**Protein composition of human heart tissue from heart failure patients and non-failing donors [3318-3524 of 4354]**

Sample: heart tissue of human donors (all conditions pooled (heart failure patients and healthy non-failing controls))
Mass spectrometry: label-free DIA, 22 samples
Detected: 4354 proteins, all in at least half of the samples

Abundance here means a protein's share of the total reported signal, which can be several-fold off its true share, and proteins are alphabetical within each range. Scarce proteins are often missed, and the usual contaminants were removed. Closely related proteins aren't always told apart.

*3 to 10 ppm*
gene name	protein name
A0AAG2SXZ4	Ig-like domain-containing protein
ABHD12	Lysophosphatidylserine lipase ABHD12
ABR	Active breakpoint cluster region-related protein
ACAD10	Acyl-CoA dehydrogenase family member 10
ACOT2	Acyl-coenzyme A thioesterase 2, mitochondrial
ADAR	Double-stranded RNA-specific adenosine deaminase
ADGRE5	Adhesion G protein-coupled receptor E5
AFG1L	AFG1-like ATPase
AKAP13	A-kinase anchor protein 13
ALKBH7	Alpha-ketoglutarate-dependent dioxygenase alkB homolog 7, mitochondrial
ALPL	Alkaline phosphatase, tissue-nonspecific isozyme
ANGPTL2	Angiopoietin-related protein 2
ANP32B	Acidic leucine-rich nuclear phosphoprotein 32 family member B
AP3S1	AP-3 complex subunit sigma-1
ATP6V0A1	V-type proton ATPase 116 kDa subunit a 1
BAD	Bcl2-associated agonist of cell death
BAG6	Large proline-rich protein BAG6
BCL2L1	Bcl-2-like protein 1
BNIP2	BCL2/adenovirus E1B 19 kDa protein-interacting protein 2
CBR3	Carbonyl reductase [NADPH] 3
CBX1	Chromobox protein homolog 1
CBX5	Chromobox protein homolog 5
CCAR2	Cell cycle and apoptosis regulator protein 2
CCDC25	Coiled-coil domain-containing protein 25
CD2AP	CD2-associated protein
CD38	ADP-ribosyl cyclase/cyclic ADP-ribose hydrolase 1
CELF1	CUGBP Elav-like family member 1
CELF2	CUGBP Elav-like family member 2
CETN2	Centrin-2
CHMP4A	Charged multivesicular body protein 4a
CIAPIN1	Anamorsin
CLCC1	Chloride channel CLIC-like protein 1
CLIC2	Chloride intracellular channel protein 2
CNN2	Calponin-2
COMMD10	COMM domain-containing protein 10
COMMD2	COMM domain-containing protein 2
COMMD9	COMM domain-containing protein 9
COX14	Cytochrome c oxidase assembly protein COX14
CPSF7	Cleavage and polyadenylation specificity factor subunit 7
CSTF1	Cleavage stimulation factor subunit 1
CYP27A1	Sterol 26-hydroxylase, mitochondrial
DDX46	Probable ATP-dependent RNA helicase DDX46
DENND10P1/DENND10	Putative DENN domain-containing protein 10 B
DKC1	H/ACA ribonucleoprotein complex subunit DKC1
DKK3	Dickkopf-related protein 3
DST	Dystonin
ECE1	Endothelin-converting enzyme 1
EFNB1	Ephrin-B1
EHBP1L1	EH domain-binding protein 1-like protein 1
EIF2AK2	Interferon-induced, double-stranded RNA-activated protein kinase
ENPP1	Ectonucleotide pyrophosphatase/phosphodiesterase family member 1
EOGT	EGF domain-specific O-linked N-acetylglucosamine transferase
EXOC6B	Exocyst complex component 6B
FAM114A1	Protein NOXP20
FAM210B	Protein FAM210B, mitochondrial
FARP1	FERM, ARHGEF and pleckstrin domain-containing protein 1
FLT1	Vascular endothelial growth factor receptor 1
GAP43	Neuromodulin
GAPVD1	GTPase-activating protein and VPS9 domain-containing protein 1
GATD1	Glutamine amidotransferase-like class 1 domain-containing protein 1
GBP1	Guanylate-binding protein 1
GBP2	Guanylate-binding protein 2
GDE1	Glycerophosphodiester phosphodiesterase 1
GGH	Gamma-glutamyl hydrolase
GIGYF2	GRB10-interacting GYF protein 2
GIMAP8	GTPase IMAP family member 8
GMDS	GDP-mannose 4,6 dehydratase
GMPS	GMP synthase [glutamine-hydrolyzing]
GNAI1	Guanine nucleotide-binding protein G(i) subunit alpha-1
GOLGA4	Golgin subfamily A member 4
GPAT4	Glycerol-3-phosphate acyltransferase 4
GRK2	Beta-adrenergic receptor kinase 1
HACD3	Very-long-chain (3R)-3-hydroxyacyl-CoA dehydratase 3
HCLS1	Hematopoietic lineage cell-specific protein
HMGN2	Non-histone chromosomal protein HMG-17
HTD2	Hydroxyacyl-thioester dehydratase type 2, mitochondrial
HYCC1	Hyccin
ICAM2	Intercellular adhesion molecule 2
IGBP1	Immunoglobulin-binding protein 1
IGFBP2	Insulin-like growth factor-binding protein 2
ITIH3	Inter-alpha-trypsin inhibitor heavy chain H3
JAM2	Junctional adhesion molecule B
JMJD6	Bifunctional arginine demethylase and lysyl-hydroxylase JMJD6
KANK1	KN motif and ankyrin repeat domain-containing protein 1
KPNA6	Importin subunit alpha-7
LDB1	LIM domain-binding protein 1
LRRC39	Leucine-rich repeat-containing protein 39
MAP1A	Microtubule-associated protein 1A
MAPK8IP3	C-Jun-amino-terminal kinase-interacting protein 3
MASP1	Mannan-binding lectin serine protease 1
MBLAC2	Acyl-coenzyme A thioesterase MBLAC2
MCMBP	Mini-chromosome maintenance complex-binding protein
METRNL	Meteorin-like protein
MGAT1	Alpha-1,3-mannosyl-glycoprotein 2-beta-N-acetylglucosaminyltransferase
MMP2	72 kDa type IV collagenase
MRC2	C-type mannose receptor 2
MRPL20	Large ribosomal subunit protein bL20m
MRPL49	Large ribosomal subunit protein mL49
MSI2	RNA-binding protein Musashi homolog 2
MTFMT	Methionyl-tRNA formyltransferase, mitochondrial
MTPN	Myotrophin
MXRA7	Matrix-remodeling-associated protein 7
MYO18B	Unconventional myosin-XVIIIb
NAGA	Alpha-N-acetylgalactosaminidase
NASP	Nuclear autoantigenic sperm protein
NCK1	SH2/SH3 adapter protein NCK1
NEFL	Neurofilament light polypeptide
NEGR1	Neuronal growth regulator 1
NIBAN2	Protein Niban 2
NKIRAS2	NF-kappa-B inhibitor-interacting Ras-like protein 2
NKX2-5	Homeobox protein Nkx-2.5
NLN	Neurolysin, mitochondrial
NRBP1	Nuclear receptor-binding protein
NUDT2	Bis(5'-nucleosyl)-tetraphosphatase [asymmetrical]
NUP155	Nuclear pore complex protein Nup155
NXN	Nucleoredoxin
OCIAD2	OCIA domain-containing protein 2
ODR4	Protein odr-4 homolog
OGA	Protein O-GlcNAcase
PCNP	PEST proteolytic signal-containing nuclear protein
PDCD4	Programmed cell death protein 4
PEX3	Peroxisomal biogenesis factor 3
PHGDH	D-3-phosphoglycerate dehydrogenase
PHYKPL	5-phosphohydroxy-L-lysine phospho-lyase
PI4K2A	Phosphatidylinositol 4-kinase type 2-alpha
PI4KA	Phosphatidylinositol 4-kinase alpha
PLCB3	1-phosphatidylinositol 4,5-bisphosphate phosphodiesterase beta-3
PLCL2	Inactive phospholipase C-like protein 2
PLEKHF1	Pleckstrin homology domain-containing family F member 1
PNPLA2	Patatin-like phospholipase domain-containing protein 2
PODN	Podocan
POGLUT1	Protein O-glucosyltransferase 1
PPIH	Peptidyl-prolyl cis-trans isomerase H
PRPF3	U4/U6 small nuclear ribonucleoprotein Prp3
PRUNE1	Exopolyphosphatase PRUNE1
PSIP1	PC4 and SFRS1-interacting protein
PSMB8	Proteasome subunit beta type-8
PTP4A2	Protein tyrosine phosphatase type IVA 2
PTX3	Pentraxin-related protein PTX3
PXDN	Peroxidasin homolog
PXMP2	Peroxisomal membrane protein 2
RAB22A	Ras-related protein Rab-22A
RAC2	Ras-related C3 botulinum toxin substrate 2
RBBP4	Histone-binding protein RBBP4
RBFOX2	RNA binding protein fox-1 homolog 2
RBM12	RNA-binding protein 12
RBM39	RNA-binding protein 39
RILP	Rab-interacting lysosomal protein
RPL36A	Large ribosomal subunit protein eL42
RPTOR	Regulatory-associated protein of mTOR
RSL1D1	Ribosomal L1 domain-containing protein 1
RUSF1	RUS family member 1
SCAF4/SCAF8	SR-related and CTD-associated factor 4
SCAMP1	Secretory carrier-associated membrane protein 1
SDF2	Stromal cell-derived factor 2
SDSL	Serine dehydratase-like
SEL1L	Protein sel-1 homolog 1
SELENOS	Selenoprotein S
SFRP1	Secreted frizzled-related protein 1
SHMT1	Serine hydroxymethyltransferase, cytosolic
SIPA1L2	Signal-induced proliferation-associated 1-like protein 2
SIRPA	Tyrosine-protein phosphatase non-receptor type substrate 1
SLC25A46	Mitochondrial outer membrane protein SLC25A46
SLC2A3/SLC2A14	Solute carrier family 2, facilitated glucose transporter member 3
SLTM	SAFB-like transcription modulator
SNAP23	Synaptosomal-associated protein 23
SNAP29	Synaptosomal-associated protein 29
SNCG	Gamma-synuclein
SNRPA1	U2 small nuclear ribonucleoprotein A'
SNW1	SNW domain-containing protein 1
SPART	Spartin
SRSF5	Serine/arginine-rich splicing factor 5
SRSF9	Serine/arginine-rich splicing factor 9
SSRP1	FACT complex subunit SSRP1
STK24	Serine/threonine-protein kinase 24
SUGP2	SURP and G-patch domain-containing protein 2
SUSD2	Sushi domain-containing protein 2
SVIP	Small VCP/p97-interacting protein
SZRD1	SUZ RNA-binding domain-containing
TARS3	Threonine--tRNA ligase 2, cytoplasmic
TBC1D1	TBC1 domain family member 1
TEX264	Testis-expressed protein 264
TLCD4	TLC domain-containing protein 4
TMED5	Transmembrane emp24 domain-containing protein 5
TMEM106B	Transmembrane protein 106B
TMEM38A	Trimeric intracellular cation channel type A
TMOD3	Tropomodulin-3
TRAM1	Translocating chain-associated membrane protein 1
TRAPPC11	Trafficking protein particle complex subunit 11
TRMT112	Multifunctional methyltransferase subunit TRM112-like protein
TSPAN18	Tetraspanin-18
TUBA1C	Tubulin alpha-1C chain
TXNDC15	Thioredoxin domain-containing protein 15
UBE2R2	Ubiquitin-conjugating enzyme E2 R2
UBE4A	Ubiquitin conjugation factor E4 A
UBE4B	Ubiquitin conjugation factor E4 B
UBTF	Nucleolar transcription factor 1
UBXN4	UBX domain-containing protein 4
UFSP2	Ufm1-specific protease 2
UROD	Uroporphyrinogen decarboxylase
VMA12	Vacuolar ATPase assembly protein VMA12
VPS41	Vacuolar protein sorting-associated protein 41 homolog
WARS2	Tryptophan--tRNA ligase, mitochondrial
WASF2	Actin-binding protein WASF2
WDR5	WD repeat-containing protein 5
WNT2B	Protein Wnt-2b
YES1	Tyrosine-protein kinase Yes